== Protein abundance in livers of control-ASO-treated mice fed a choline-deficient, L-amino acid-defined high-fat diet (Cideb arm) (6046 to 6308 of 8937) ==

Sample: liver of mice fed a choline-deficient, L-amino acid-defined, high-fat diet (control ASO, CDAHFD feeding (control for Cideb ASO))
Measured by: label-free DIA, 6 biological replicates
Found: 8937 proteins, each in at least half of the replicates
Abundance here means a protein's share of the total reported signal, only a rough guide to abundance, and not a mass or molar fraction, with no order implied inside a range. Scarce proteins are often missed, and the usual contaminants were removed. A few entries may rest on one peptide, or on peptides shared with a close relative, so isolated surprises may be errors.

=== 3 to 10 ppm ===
Gene name,Name
Abcc1,Multidrug resistance-associated protein 1
Ace/Ace3,Angiotensin-converting enzyme
Agpat1,1-acyl-sn-glycerol-3-phosphate acyltransferase alpha
Akap8l,A-kinase anchor protein 8-like
Alg6,"Dolichyl pyrophosphate Man9GlcNAc2 alpha-1,3-glucosyltransferase"
Ambra1,Activating molecule in BECN1-regulated autophagy protein 1
Anapc7,Anaphase-promoting complex subunit 7
Ano6,Anoctamin-6
Apobr,Apolipoprotein B receptor
Arhgap21,Rho GTPase-activating protein 21
Arhgef5,Rho guanine nucleotide exchange factor 5
Asf1a,Histone chaperone ASF1A
Atad2,ATPase family AAA domain-containing protein 2
Atg13,Autophagy-related protein 13
Atg2b,Autophagy-related protein 2 homolog B
Atp11b,Phospholipid-transporting ATPase IF
Bcar1,Breast cancer anti-estrogen resistance protein 1
Casc3,Protein CASC3
Caskin2,Caskin-2
Ccm2,Cerebral cavernous malformations protein 2 homolog
Cd300a,CMRF35-like molecule 8
Cdhr5,Cadherin-related family member 5
Cfhr1,Complement factor H-related 1
Cldn5,Claudin-5
Clec7a,C-type lectin domain family 7 member A
Coa5,Cytochrome c oxidase assembly factor 5
Cobl,Protein cordon-bleu
Colec12,Collectin-12
Crppa,D-ribitol-5-phosphate cytidylyltransferase
Csnk1g2/Csnk1g1/Csnk1g3,Casein kinase I isoform gamma-2
Cyp2d11,Cytochrome P450 2D11
Dab2ip,Disabled homolog 2-interacting protein
Dapk3,Death-associated protein kinase 3
Dhrs9,Dehydrogenase/reductase SDR family member 9
Dhx40,Probable ATP-dependent RNA helicase DHX40
Dis3l,DIS3-like exonuclease 1
Dnttip1,Deoxynucleotidyltransferase terminal-interacting protein 1
Dock5,Dedicator of cytokinesis protein 5
Ehmt2,Histone-lysine N-methyltransferase EHMT2
Endod1,Endonuclease domain-containing 1 protein
Eno3,Beta-enolase
Enpp6,Glycerophosphocholine cholinephosphodiesterase ENPP6
Ercc2,General transcription and DNA repair factor IIH helicase subunit XPD
Fam20c,Extracellular serine/threonine protein kinase FAM20C
Fbxo38,F-box only protein 38
Fbxo7,F-box only protein 7
Ferry3,FERRY endosomal RAB5 effector complex subunit 3
Fgfr1op2,FGFR1 oncogene partner 2 homolog
Gemin2,Gem-associated protein 2
Gemin4,Gem (Nuclear organelle) associated protein 4
Gimap8,GTPase IMAP family member 8
Glce,D-glucuronyl C5-epimerase
Gm50478,"Predicted gene, 50478"
Gnl2,Nucleolar GTP-binding protein 2
Gxylt1,Glucoside xylosyltransferase 1
Hmg20a,High mobility group protein 20A
Homer1,Homer protein homolog 1
Hycc2,Hyccin 2
Ift20,Intraflagellar transport protein 20 homolog
Igkc,Immunoglobulin kappa constant
Igkv12-41,Immunoglobulin kappa chain variable 12-41
Impa2,Inositol monophosphatase 2
Inhbe,Inhibin beta E chain
Ints12,Integrator complex subunit 12
Ints14,Integrator complex subunit 14
Kat7,Histone acetyltransferase KAT7
Kctd12b,Potassium channel tetramerisation domain containing 12b
Kidins220,Kinase D-interacting substrate 220
Lpl,Lipoprotein lipase
Lysmd1/Lysmd2,LysM and putative peptidoglycan-binding domain-containing protein 1
Map4k4,Mitogen-activated protein kinase kinase kinase kinase 4
Mbd1,Methyl-CpG-binding domain protein 1
Mdn1,Midasin
Med14,Mediator of RNA polymerase II transcription subunit 14
Mettl2,tRNA N(3)-cytidine methyltransferase METTL2
Mfsd3,Major facilitator superfamily domain-containing protein 3
Mical2,[F-actin]-monooxygenase MICAL2
Mier1,Mesoderm induction early response protein 1
Morc3,MORC family CW-type zinc finger protein 3
Mphosph6,M-phase phosphoprotein 6
Mterf4,"Transcription termination factor 4, mitochondrial"
Nav2,Neuron navigator 2
Ncdn,Neurochondrin
Ncoa2,Nuclear receptor coactivator 2
Nmd3,60S ribosomal export protein NMD3
Noa1,Nitric oxide-associated protein 1
Nos3,Nitric oxide synthase 3
Ormdl1,ORM1-like protein 1
Osgepl1,"tRNA N6-adenosine threonylcarbamoyltransferase, mitochondrial"
P18528,Ig heavy chain V region 6.96
P3h1,Prolyl 3-hydroxylase 1
Pafah1b3,Platelet-activating factor acetylhydrolase IB subunit alpha1
Patl1,Protein PAT1 homolog 1
Pcm1,Pericentriolar material 1 protein
Pdgfrb,Platelet-derived growth factor receptor beta
Pdk3,"[Pyruvate dehydrogenase (acetyl-transferring)] kinase isozyme 3, mitochondrial"
Pdlim4,PDZ and LIM domain protein 4
Phc2,Polyhomeotic-like protein 2
Phf23,PHD finger protein 23
Pigb,"GPI alpha-1,2-mannosyltransferase 3"
Pigl,N-acetylglucosaminyl-phosphatidylinositol de-N-acetylase
Plekha2,Pleckstrin homology domain-containing family A member 2
Plpp6,Polyisoprenoid diphosphate/phosphate phosphohydrolase PLPP6
Pnpla2,Patatin-like phospholipase domain-containing protein 2
Polr2i,DNA-directed RNA polymerase II subunit RPB9
Pou2f3/Pou2f1/Pou2f2,"POU domain, class 2, transcription factor 3"
Ppp6r2,Serine/threonine-protein phosphatase 6 regulatory subunit 2
Prim2,DNA primase large subunit
Prkci,Protein kinase C iota type
Prkg1,cGMP-dependent protein kinase 1
Prpf38b,Pre-mRNA-splicing factor 38B
Ptpn21,Tyrosine-protein phosphatase non-receptor type 21
Pyroxd1,Pyridine nucleotide-disulfide oxidoreductase domain-containing protein 1
Q3TQI7,Splicing factor C9orf78 homolog
Q99KU6,Bombesin receptor-activated protein C6orf89 homolog
Rapgef1,Rap guanine nucleotide exchange factor (GEF) 1
Rbm34,RNA-binding protein 34
Rchy1,RING finger and CHY zinc finger domain-containing protein 1
Rcl1,RNA 3'-terminal phosphate cyclase-like protein
Ripor1,Rho family-interacting cell polarization regulator 1
Rnf149,E3 ubiquitin-protein ligase RNF149
Rp2,Protein XRP2
Rpap1,RNA polymerase II-associated protein 1
Rpusd2,Pseudouridylate synthase RPUSD2
Rreb1,Ras-responsive element-binding protein 1
Scap,Sterol regulatory element-binding protein cleavage-activating protein
Sdad1,Protein SDA1 homolog
Secisbp2,Selenocysteine insertion sequence-binding protein 2
Secisbp2l,Selenocysteine insertion sequence-binding protein 2-like
Sema4a,Semaphorin-4A
Serpina7,Thyroxine-binding globulin
Setdb1,Histone-lysine N-methyltransferase SETDB1
Slc25a32,Solute carrier family 25 member 32
Slc26a11,Sodium-independent sulfate anion transporter
Slc36a1,Proton-coupled amino acid transporter 1
Smarcc1,SWI/SNF complex subunit SMARCC1
Smg7,Nonsense-mediated mRNA decay factor SMG7
Sort1,Sortilin
Spout1,28S rRNA (uridine-N(3))-methyltransferase
Ssh3,Protein phosphatase Slingshot homolog 3
Ssna1,Microtubule nucleation factor SSNA1
Stradb,STE20-related kinase adapter protein beta
Surf6,Surfeit locus protein 6
Tab1,TGF-beta-activated kinase 1 and MAP3K7-binding protein 1
Taf5,Transcription initiation factor TFIID subunit 5
Tbc1d1,TBC1 domain family member 1
Tdrkh,Tudor and KH domain-containing protein
Tes,Testin
Tgs1,Trimethylguanosine synthase
Tigar,"Fructose-2,6-bisphosphatase TIGAR"
Tmem41a,Transmembrane protein 41A
Tnip1,TNFAIP3-interacting protein 1
Tnrc6b,Trinucleotide repeat-containing gene 6B protein
Tra2b,Transformer-2 protein homolog beta
Ttc13,Tetratricopeptide repeat domain 13
Ube2c,Ubiquitin-conjugating enzyme E2 C
Ubr7,Putative E3 ubiquitin-protein ligase UBR7
Uhrf1bp1,UHRF1 (ICBP90) binding protein 1
Urb1,Nucleolar pre-ribosomal-associated protein 1
Usp32,Ubiquitin carboxyl-terminal hydrolase 32
Usp6nl,USP6 N-terminal-like protein
Uxs1,UDP-glucuronic acid decarboxylase 1
Vhl,von Hippel-Lindau disease tumor suppressor
Wdr59,GATOR2 complex protein WDR59
Wipi1,WD repeat domain phosphoinositide-interacting protein 1
Zc3h7a,Zinc finger CCCH type containing 7 A
Zdhhc13,Palmitoyltransferase ZDHHC13
Zdhhc17,Palmitoyltransferase ZDHHC17
Zfand3,AN1-type zinc finger protein 3
Znf281,Zinc finger protein 281
Znf787,Zinc finger protein 787
Znf830,Zinc finger protein 830

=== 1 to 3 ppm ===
Gene,Name
Akap10,"A-kinase anchor protein 10, mitochondrial"
Ankrd49,Ankyrin repeat domain-containing protein 49
Ap1g2,AP-1 complex subunit gamma-like 2
Ark2n,Protein ARK2N
Baz1a,Bromodomain adjacent to zinc finger domain protein 1A
Camlg,Guided entry of tail-anchored proteins factor CAMLG
Capn6,Calpain-6
Ccdc126,Coiled-coil domain-containing protein 126
Ccser2,Serine-rich coiled-coil domain-containing protein 2
Cd200r1,Cell surface glycoprotein CD200 receptor 1
Cdh13,Cadherin-13
Cdkl5,Cyclin-dependent kinase-like 5
Chd1l,Chromodomain-helicase-DNA-binding protein 1-like
Clca3a1,Calcium-activated chloride channel regulator 3A-1
Clcn3,H(+)/Cl(-) exchange transporter 3
Cldn2,Claudin-2
Cnot4,CCR4-NOT transcription complex subunit 4
Cntrl,Centriolin
Cplx2/Cplx1,Complexin-2
Crebbp,Histone lysine acetyltransferase CREBBP
Ctc1,CST complex subunit CTC1
Cyld,Ubiquitin carboxyl-terminal hydrolase CYLD
Dcp1a,mRNA-decapping enzyme 1A
Dennd2b,DENN domain-containing protein 2B
Dipk1a,Divergent protein kinase domain 1A
Dnaja4,DnaJ homolog subfamily A member 4
Dph7,Diphthine methyltransferase
Dus1l,tRNA-dihydrouridine(16/17) synthase [NAD(P)(+)]-like
Eif2ak3,Eukaryotic translation initiation factor 2-alpha kinase 3
Eps8,Epidermal growth factor receptor kinase substrate 8
Erf,ETS domain-containing transcription factor ERF
Esrra,Steroid hormone receptor ERR1
Exd2,Exonuclease 3'-5' domain-containing protein 2
Ext2,Exostosin-2
Fam120b,Constitutive coactivator of peroxisome proliferator-activated receptor gamma
Far1,Fatty acyl-CoA reductase 1
Fcgr4,Low affinity immunoglobulin gamma Fc region receptor III-A
Glrx2,"Glutaredoxin-2, mitochondrial"
Gmpr,GMP reductase 1
Gnptg,N-acetylglucosamine-1-phosphotransferase subunit gamma
Gpatch11,G patch domain-containing protein 11
Gpn1,GPN-loop GTPase 1
Gtf2e2,General transcription factor IIE subunit 2
Gtf2h3,General transcription factor IIH subunit 3
H2-M3,"Histocompatibility 2, M region locus 3"
Hs2st1,Heparan sulfate 2-O-sulfotransferase 1
Ighv1-82,Immunoglobulin heavy variable 1-82
Igkv6-17,Immunoglobulin kappa chain variable 6-17
Il18bp,Interleukin-18-binding protein
Ints2,Integrator complex subunit 2
Isg20l2,Interferon-stimulated 20 kDa exonuclease-like 2
Kdm1b,Lysine-specific histone demethylase 1B
Klb,Beta-klotho
Klhl25,Kelch-like protein 25
Med17,Mediator of RNA polymerase II transcription subunit 17
Mettl3,N(6)-adenosine-methyltransferase catalytic subunit METTL3
Mmp14,Matrix metalloproteinase-14
Mmp19,Matrix metalloproteinase-19
Mterf2,"Transcription termination factor 2, mitochondrial"
Mthfr,Methylenetetrahydrofolate reductase (NADPH)
Mtmr3,"Phosphatidylinositol-3,5-bisphosphate 3-phosphatase MTMR3"
Mxra8,Matrix remodeling-associated protein 8
Myo10,Unconventional myosin-X
Nfatc1,"Nuclear factor of activated T-cells, cytoplasmic 1"
Nrf1,Nuclear respiratory factor 1
Ormdl3/Ormdl2,ORM1-like protein 3
Parp16,Protein mono-ADP-ribosyltransferase PARP16
Pdss1,All trans-polyprenyl-diphosphate synthase PDSS1
Polr1e,DNA-directed RNA polymerase I subunit RPA49
Polr3c,DNA-directed RNA polymerase III subunit RPC3
Q91WD4,UPF0415 protein C7orf25 homolog
Rab11fip1,Rab11 family-interacting protein 1
Rab3il1,Guanine nucleotide exchange factor for Rab-3A
Rab6b,Ras-related protein Rab-6B
Retreg1,Reticulophagy regulator 1
RO60,RNA-binding protein Ro60
Sf3b4,Splicing factor 3B subunit 4
Smg6,Telomerase-binding protein EST1A
Sox5,Transcription factor SOX-5
Stk11ip,Serine/threonine-protein kinase 11-interacting protein
Supt3,"SPT3, SAGA and STAGA complex component"
Tent4b,Terminal nucleotidyltransferase 4B
Tfcp2,Alpha-globin transcription factor CP2
Tmem181a,Transmembrane protein 181A
Top2a,DNA topoisomerase 2-alpha
Tsen54,tRNA-splicing endonuclease subunit Sen54
Tubgcp3,Gamma-tubulin complex component 3
Ulk3,Serine/threonine-protein kinase ULK3
Wls,Protein wntless homolog
Zbtb33,Transcriptional regulator Kaiso
Zbtb44,Zinc finger and BTB domain-containing protein 44